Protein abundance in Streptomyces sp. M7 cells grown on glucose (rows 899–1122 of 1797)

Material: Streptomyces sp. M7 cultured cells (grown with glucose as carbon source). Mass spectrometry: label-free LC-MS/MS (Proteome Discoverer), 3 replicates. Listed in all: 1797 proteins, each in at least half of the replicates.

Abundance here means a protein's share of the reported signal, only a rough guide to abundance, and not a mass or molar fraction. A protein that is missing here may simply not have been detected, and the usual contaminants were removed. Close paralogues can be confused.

- 1760.12.peg.5050, Transcription termination protein NusA  110 ppm
- 1760.12.peg.3036, Deoxyuridine 5'-triphosphate nucleotidohydrolase (EC 3.6.1.23)  110 ppm
- 1760.12.peg.5002, FIG01132898: hypothetical protein  110 ppm
- 1760.12.peg.658, Serine phosphatase RsbU, regulator of sigma subunit  110 ppm
- 1760.12.peg.1498, Protein-disulfide isomerase  110 ppm
- 1760.12.peg.4379, Transcriptional regulator, TetR family  110 ppm
- 1760.12.peg.1464, Acetylornithine aminotransferase (EC 2.6.1.11)  110 ppm
- 1760.12.peg.550, putative lipoprotein  110 ppm
- 1760.12.peg.4733  110 ppm
- 1760.12.peg.3419, response regulator  110 ppm
- 1760.12.peg.1691, Transcriptional regulator, TetR family  110 ppm
- 1760.12.peg.1466, Thiamin biosynthesis lipoprotein ApbE  110 ppm
- 1760.12.peg.3178, putative calcium binding protein  110 ppm
- 1760.12.peg.574, Thymidylate kinase (EC 2.7.4.9)  110 ppm
- 1760.12.peg.2826, ABC-type probable sulfate transporter, periplasmic binding protein  110 ppm
- 1760.12.peg.817, Dihydrofolate reductase (EC 1.5.1.3)  110 ppm
- 1760.12.peg.760, DUF124 domain-containing protein  110 ppm
- 1760.12.peg.4219, FIG01122158: hypothetical protein  100 ppm
- 1760.12.peg.6680, oxidoreductase  100 ppm
- 1760.12.peg.5883, Exodeoxyribonuclease III (EC 3.1.11.2)  100 ppm
- 1760.12.peg.4389, Aldose 1-epimerase (EC 5.1.3.3)  100 ppm
- 1760.12.peg.4576, Octanoate-[acyl-carrier-protein]-protein-N-octanoyltransferase  100 ppm
- 1760.12.peg.2847, Glycogen debranching enzyme (EC 3.2.1.-)  100 ppm
- 1760.12.peg.2531, Methionyl-tRNA synthetase (EC 6.1.1.10)  100 ppm
- 1760.12.peg.1241, CTP synthase (EC 6.3.4.2)  100 ppm
- 1760.12.peg.3324, Uncharacterized protein Rv0487/MT0505 clustered with mycothiol biosynthesis gene  100 ppm
- 1760.12.peg.4049, UbiD family decarboxylase associated with menaquinone via futalosine  100 ppm
- 1760.12.peg.5650, putative two-component system sensory histidine kinase.  100 ppm
- 1760.12.peg.1966, Thioredoxin  100 ppm
- 1760.12.peg.4121, putative molybdopterin biosynthesis protein  100 ppm
- 1760.12.peg.1027, putative export associated protein  100 ppm
- 1760.12.peg.2830, 2-dehydropantoate 2-reductase (EC 1.1.1.169)  100 ppm
- 1760.12.peg.1552, Pleiotropic negative regulator for morphological and physiological development in Streptomyces, BldD  100 ppm
- 1760.12.peg.935, Acetate kinase (EC 2.7.2.1)  99 ppm
- 1760.12.peg.134, Ornithine aminotransferase (EC 2.6.1.13)  99 ppm
- 1760.12.peg.6722, sigma factor  99 ppm
- 1760.12.peg.2374, rRNA small subunit 7-methylguanosine (m7G) methyltransferase GidB  99 ppm
- 1760.12.peg.1325, Aldehyde dehydrogenase (EC 1.2.1.3)  99 ppm
- 1760.12.peg.6334, Pyruvate carboxyl transferase (EC 6.4.1.1)  99 ppm
- 1760.12.peg.3500, Deoxyguanosinetriphosphate triphosphohydrolase (EC 3.1.5.1)  99 ppm
- 1760.12.peg.6451, putative secreted protein  99 ppm
- 1760.12.peg.4558, putative reductase  98 ppm
- 1760.12.peg.5604, conserved hypothetical protein SCC24.31c  98 ppm
- 1760.12.peg.1151, Sirohydrochlorin cobaltochelatase (EC 4.99.1.3)  98 ppm
- 1760.12.peg.4213, putative ABC transporter ATP-binding protein  97 ppm
- 1760.12.peg.3866, Transcriptional regulator, LacI family  97 ppm
- 1760.12.peg.4713, D-lactate dehydrogenase (EC 1.1.1.28)  97 ppm
- 1760.12.peg.704, FIG00945644: hypothetical protein  96 ppm
- 1760.12.peg.5072, hypothetical protein  96 ppm
- 1760.12.peg.1562, Guanylate kinase (EC 2.7.4.8)  96 ppm
- 1760.12.peg.6, zinc_ribbon_2 and FHA domain-containing protein  96 ppm
- 1760.12.peg.2794, FIG01128225: hypothetical protein  95 ppm
- 1760.12.peg.498, Xanthine dehydrogenase, FAD binding subunit (EC 1.17.1.4)  95 ppm
- 1760.12.peg.4637, Imidazole glycerol phosphate synthase amidotransferase subunit (EC 2.4.2.-)  95 ppm
- 1760.12.peg.1208, ABC transporter ATP-binding protein  95 ppm
- 1760.12.peg.1951, GAF:ATP-binding region, ATPase-like  95 ppm
- 1760.12.peg.6407, Geranylgeranyl reductase (EC 1.3.1.83)  95 ppm
- 1760.12.peg.4623, Prolipoprotein diacylglyceryl transferase (EC 2.4.99.-)  95 ppm
- 1760.12.peg.6918, Pyruvate formate-lyase activating enzyme (EC 1.97.1.4)  95 ppm
- 1760.12.peg.5944, putative acyl-peptide hydrolase  95 ppm
- 1760.12.peg.3411, Putative formate dehydrogenase oxidoreductase protein  94 ppm
- 1760.12.peg.3417, Branched-chain amino acid transport ATP-binding protein LivG (TC 3.A.1.4.1)  94 ppm
- 1760.12.peg.2375, RNA-binding protein Jag  94 ppm
- 1760.12.peg.4168, FIG01124553: hypothetical protein  94 ppm
- 1760.12.peg.2324, putative serine/threonine phosphatase  94 ppm
- 1760.12.peg.6726, Alkanal monooxygenase alpha chain (EC 1.14.14.3)  94 ppm
- 1760.12.peg.6344, putative MutT/NUDIX-family protein  94 ppm
- 1760.12.peg.1642, Acetoacetyl-CoA synthetase (EC 6.2.1.16)  94 ppm
- 1760.12.peg.4174, ABC transporter, ATP-binding subunit  93 ppm
- 1760.12.peg.124, Transcriptional regulator, TetR family  93 ppm
- 1760.12.peg.3739, FIG01123643: hypothetical protein  92 ppm
- 1760.12.peg.4013, Geranylgeranyl reductase (EC 1.3.1.83)  92 ppm
- 1760.12.peg.1659, DNA-binding response regulator, LuxR family  92 ppm
- 1760.12.peg.2822, Phosphoadenylyl-sulfate reductase [thioredoxin] (EC 1.8.4.8) / Adenylyl-sulfate reductase [thioredoxin] (EC 1.8.4.10)  92 ppm
- 1760.12.peg.4430, Putative phosphatase YfbT  92 ppm
- 1760.12.peg.2232, penicillin amidase family protein  92 ppm
- 1760.12.peg.1403, FIG005453: Putative DeoR-family transcriptional regulator  91 ppm
- 1760.12.peg.5287, hypothetical protein  91 ppm
- 1760.12.peg.4415, Citrate lyase beta chain (EC 4.1.3.6)  91 ppm
- 1760.12.peg.320, Desferrioxamine E biosynthesis protein DesB @ Siderophore biosynthesis protein, monooxygenase  91 ppm
- 1760.12.peg.2238, FIG01121432: hypothetical protein  91 ppm
- 1760.12.peg.4669, FtsZ-interacting cell division protein  91 ppm
- 1760.12.peg.147, Transcriptional regulator, TetR family  91 ppm
- 1760.12.peg.3130, 7,8-didemethyl-8-hydroxy-5-deazariboflavin synthase subunit 1 / 7,8-didemethyl-8-hydroxy-5-deazariboflavin synthase subunit 2  91 ppm
- 1760.12.peg.2597, FIG000557: hypothetical protein co-occurring with RecR  90 ppm
- 1760.12.peg.5906, Methylmalonyl-CoA mutase (EC 5.4.99.2)  90 ppm
- 1760.12.peg.3904, Preprotein translocase secY subunit (TC 3.A.5.1.1)  90 ppm
- 1760.12.peg.3964, POSSIBLE CONSERVED INTEGRAL MEMBRANE PROTEIN  90 ppm
- 1760.12.peg.2412, Adenylate cyclase (EC 4.6.1.1)  90 ppm
- 1760.12.peg.2523, FIG01123415: hypothetical protein  90 ppm
- 1760.12.peg.1672, Histone protein Lsr2  90 ppm
- 1760.12.peg.4573, Transmembrane protein MT2276, clustered with lipoate gene  90 ppm
- 1760.12.peg.7032, Acetyl esterase/lipase  90 ppm
- 1760.12.peg.1974, short chain oxidoreductase  90 ppm
- 1760.12.peg.4021, Menaquinone via futalosine step 1  89 ppm
- 1760.12.peg.4823, Glycine cleavage system H protein  89 ppm
- 1760.12.peg.1133, Transcriptional regulator, IclR family  89 ppm
- 1760.12.peg.5897, D-hydantoinase (EC 3.5.2.2)  89 ppm
- 1760.12.peg.4831, putative ABC transporter ATP-binding protein  89 ppm
- 1760.12.peg.1205, Phosphohistidine phosphatase SixA  88 ppm
- 1760.12.peg.3689, Deoxyribose-phosphate aldolase (EC 4.1.2.4)  88 ppm
- 1760.12.peg.1409, FIG005666: putative helicase  88 ppm
- 1760.12.peg.1095, FIG01123915: hypothetical protein  88 ppm
- 1760.12.peg.2737, Hydroxypyruvate isomerase (EC 5.3.1.22)  87 ppm
- 1760.12.peg.6861, Endoribonuclease L-PSP  87 ppm
- 1760.12.peg.1274, Glutaryl-CoA dehydrogenase (EC 1.3.99.7)  86 ppm
- 1760.12.peg.4698, Conserved hypothetical regulatory protein  86 ppm
- 1760.12.peg.4074, putative oxidoreductase  86 ppm
- 1760.12.peg.4058, Thiol:disulfide oxidoreductase related to ResA  86 ppm
- 1760.12.peg.4662, Ribosomal large subunit pseudouridine synthase D (EC 4.2.1.70)  86 ppm
- 1760.12.peg.6198, Outer membrane protein romA  85 ppm
- 1760.12.peg.6528, transcriptional regulator  85 ppm
- 1760.12.peg.3618, Hypothetical protein DUF194, DegV family  85 ppm
- 1760.12.peg.3192, FIG01124429: hypothetical protein  85 ppm
- 1760.12.peg.965, Ser/Arg-related nuclear matrix protein  85 ppm
- 1760.12.peg.4511, Phenazine biosynthesis protein PhzF like  85 ppm
- 1760.12.peg.6288, Sulfite oxidase and related enzymes  85 ppm
- 1760.12.peg.5814, putative cytochrome P450 hydroxylase  85 ppm
- 1760.12.peg.730, putative hydrolase  84 ppm
- 1760.12.peg.5905, Methylmalonyl-CoA mutase (EC 5.4.99.2)  84 ppm
- 1760.12.peg.5106, Dihydrodipicolinate reductase (EC 1.3.1.26)  83 ppm
- 1760.12.peg.1812, putative tyrosinase  83 ppm
- 1760.12.peg.4477, FIG006762: Phosphoglycerate mutase family  83 ppm
- 1760.12.peg.1034, Maleylpyruvate isomerase, mycothiol-dependent (EC 5.2.1.4)  82 ppm
- 1760.12.peg.6509, Glyoxalase family protein  82 ppm
- 1760.12.peg.7045, Hypothetical Nudix-like regulator  82 ppm
- 1760.12.peg.1543, Shikimate 5-dehydrogenase I alpha (EC 1.1.1.25)  82 ppm
- 1760.12.peg.3705, RNA polymerase sigma-70 factor  82 ppm
- 1760.12.peg.3059, Alkaline phosphodiesterase I (EC 3.1.4.1) / Nucleotide pyrophosphatase (EC 3.6.1.9)  82 ppm
- 1760.12.peg.1700, Pyrroline-5-carboxylate reductase (EC 1.5.1.2)  82 ppm
- 1760.12.peg.826, ABC-type amino acid transport system, permease component  82 ppm
- 1760.12.peg.5417, hypothetical protein  82 ppm
- 1760.12.peg.6185, Squalene--hopene cyclase (EC 5.4.99.17)  82 ppm
- 1760.12.peg.4172, 4-diphosphocytidyl-2-C-methyl-D-erythritol kinase (EC 2.7.1.148)  82 ppm
- 1760.12.peg.587, low-specificity D-threonine aldolase  81 ppm
- 1760.12.peg.4635, Putative translation initiation inhibitor, yjgF family  81 ppm
- 1760.12.peg.5532, putative integral membrane protein SCJ12.13c  81 ppm
- 1760.12.peg.4339, Organic hydroperoxide resistance protein  81 ppm
- 1760.12.peg.3744, Succinate dehydrogenase hydrophobic membrane anchor protein  80 ppm
- 1760.12.peg.6906, hypothetical protein  80 ppm
- 1760.12.peg.3908, LSU ribosomal protein L18p (L5e)  80 ppm
- 1760.12.peg.5038, Acetyltransferases  80 ppm
- 1760.12.peg.4203, FIG01133151: hypothetical protein  80 ppm
- 1760.12.peg.1909, putative prolyl aminopeptidase  80 ppm
- 1760.12.peg.4303, Cation transporter  79 ppm
- 1760.12.peg.4078, secreted protein  79 ppm
- 1760.12.peg.1110, UDP-glucose 4-epimerase (EC 5.1.3.2)  78 ppm
- 1760.12.peg.1588, Riboflavin synthase eubacterial/eukaryotic (EC 2.5.1.9)  78 ppm
- 1760.12.peg.4094, Porphobilinogen deaminase (EC 2.5.1.61)  78 ppm
- 1760.12.peg.3609, Long-chain-fatty-acid--CoA ligase (EC 6.2.1.3)  78 ppm
- 1760.12.peg.4253, Formiminoglutamic iminohydrolase (EC 3.5.3.13)  78 ppm
- 1760.12.peg.5890, Methionine aminopeptidase (EC 3.4.11.18)  78 ppm
- 1760.12.peg.2631, putative secreted protein  78 ppm
- 1760.12.peg.5601, hypothetical protein  78 ppm
- 1760.12.peg.1883, deazaflavin-dependent oxidoreductase, nitroreductase family  78 ppm
- 1760.12.peg.462, D-alanyl-D-alanine carboxypeptidase (EC 3.4.16.4)  78 ppm
- 1760.12.peg.895, Homoserine kinase (EC 2.7.1.39)  77 ppm
- 1760.12.peg.6977, 3-oxoacyl-[acyl-carrier protein] reductase (EC 1.1.1.100)  77 ppm
- 1760.12.peg.3926, SSU ribosomal protein S10p (S20e)  77 ppm
- 1760.12.peg.2453, FIG01125719: hypothetical protein  77 ppm
- 1760.12.peg.3868, YgjD/Kae1/Qri7 family, required for threonylcarbamoyladenosine (t(6)A) formation in tRNA  77 ppm
- 1760.12.peg.4315, Methylthioribose-1-phosphate isomerase (EC 5.3.1.23)  77 ppm
- 1760.12.peg.2902, putative ATP/GTP-binding integral membrane protein  77 ppm
- 1760.12.peg.1662, L-allo-threonine aldolase  77 ppm
- 1760.12.peg.6871, FIG01126011: hypothetical protein  77 ppm
- 1760.12.peg.1592, Phosphoribosyl-ATP pyrophosphatase (EC 3.6.1.31)  76 ppm
- 1760.12.peg.6076, Putative ATP/GTP-binding protein  76 ppm
- 1760.12.peg.2376, Inner membrane protein translocase component YidC, long form  76 ppm
- 1760.12.peg.4644, Uncharacterized protein, similar to the N-terminal domain of Lon protease  76 ppm
- 1760.12.peg.4844, putative oxidoreductase  76 ppm
- 1760.12.peg.6559, Ferredoxin--NADP(+) reductase, actinobacterial (eukaryote-like) type (EC 1.18.1.2)  76 ppm
- 1760.12.peg.3247, N-acetyltransferase  76 ppm
- 1760.12.peg.6621, mannose-1-phosphate guanyltransferase  75 ppm
- 1760.12.peg.3183, FIG01121661: hypothetical protein  75 ppm
- 1760.12.peg.2089, Aspartate 1-decarboxylase (EC 4.1.1.11)  75 ppm
- 1760.12.peg.801, Glucosamine-6-phosphate deaminase (EC 3.5.99.6)  75 ppm
- 1760.12.peg.4575, Lipoate synthase  75 ppm
- 1760.12.peg.3596, YcfF/hinT protein: a purine nucleoside phosphoramidase  75 ppm
- 1760.12.peg.6140, NG,NG-dimethylarginine dimethylaminohydrolase 1 (EC 3.5.3.18)  75 ppm
- 1760.12.peg.5361, 3-oxoacyl-[acyl-carrier protein] reductase (EC 1.1.1.100)  75 ppm
- 1760.12.peg.4009, NADH-ubiquinone oxidoreductase chain C (EC 1.6.5.3)  74 ppm
- 1760.12.peg.148, Butyryl-CoA dehydrogenase (EC 1.3.99.2)  74 ppm
- 1760.12.peg.3563, Putative methyltransferase,bldM, influences various aspects of colony growth and development  74 ppm
- 1760.12.peg.1332, Transcriptional regulator, TetR family  74 ppm
- 1760.12.peg.5295, FIG01120799: hypothetical protein  73 ppm
- 1760.12.peg.5757, Ferric hydroxamate ABC transporter (TC 3.A.1.14.3), periplasmic substrate binding protein FhuD  73 ppm
- 1760.12.peg.2572, putative lipase/esterase  73 ppm
- 1760.12.peg.6923, NAD(P)H:flavin oxidoreductase-like family  73 ppm
- 1760.12.peg.6051, Glycosyl transferase, group 1  73 ppm
- 1760.12.peg.5035, Membrane-associated zinc metalloprotease  72 ppm
- 1760.12.peg.7090, RecA protein  72 ppm
- 1760.12.peg.3922, LSU ribosomal protein L2p (L8e)  72 ppm
- 1760.12.peg.4232, Cyclopropane-fatty-acyl-phospholipid synthase (EC 2.1.1.79)  72 ppm
- 1760.12.peg.3517, putative two-component system response regulator  72 ppm
- 1760.12.peg.1333, Acyl dehydratase  72 ppm
- 1760.12.peg.3163, RNA polymerase sigma-70 factor  71 ppm
- 1760.12.peg.1526, Protein-export membrane protein SecD (TC 3.A.5.1.1)  71 ppm
- 1760.12.peg.6910, TrkA, Potassium channel  71 ppm
- 1760.12.peg.366, Transcriptional regulator, TetR family  71 ppm
- 1760.12.peg.2832, FIG01125035: hypothetical protein  70 ppm
- 1760.12.peg.6975, quinone oxidoreductase CC3759 [imported], putative  70 ppm
- 1760.12.peg.581, Phosphoenolpyruvate carboxykinase  70 ppm
- 1760.12.peg.4144, ATPase component NikO of energizing module of nickel ECF transporter  70 ppm
- 1760.12.peg.4600, putative methyltransferase  69 ppm
- 1760.12.peg.3259, Cold shock protein CspA  69 ppm
- 1760.12.peg.35, FIG01123187: hypothetical protein  69 ppm
- 1760.12.peg.723, putative hydrolase  69 ppm
- 1760.12.peg.2407, Serine/threonine protein kinase PrkC, regulator of stationary phase  69 ppm
- 1760.12.peg.1397, Proteasome subunit alpha (EC 3.4.25.1), bacterial  69 ppm
- 1760.12.peg.285, putative LuxAB-like protein (oxygenase)  68 ppm
- 1760.12.peg.4634, Imidazole glycerol phosphate synthase cyclase subunit (EC 4.1.3.-)  68 ppm
- 1760.12.peg.4416, COG0503: Adenine/guanine phosphoribosyltransferases and related PRPP-binding proteins  68 ppm
- 1760.12.peg.5055, Ribosome-binding factor A  68 ppm
- 1760.12.peg.911, F-type H+-transporting ATPase subunit delta  67 ppm
- 1760.12.peg.156, putative acyl-CoA dehydrogenase  67 ppm
- 1760.12.peg.1688, FIG01122970: hypothetical protein  67 ppm
- 1760.12.peg.910, ATP synthase B chain (EC 3.6.3.14)  66 ppm
- 1760.12.peg.1017, putative methyltransferase  66 ppm
- 1760.12.peg.901, Methylase of polypeptide chain release factors  66 ppm
- 1760.12.peg.3767, 2H phosphoesterase superfamily protein Bsu1186 (yjcG)  65 ppm
- 1760.12.peg.2559, Aspartate aminotransferase (EC 2.6.1.1)  65 ppm
- 1760.12.peg.2917, NADH oxidase (EC 1.6.99.3)  65 ppm
- 1760.12.peg.5698, O-acetylhomoserine sulfhydrylase (EC 2.5.1.49) / O-succinylhomoserine sulfhydrylase (EC 2.5.1.48)  65 ppm
- 1760.12.peg.6427, FIG01122858: hypothetical protein  65 ppm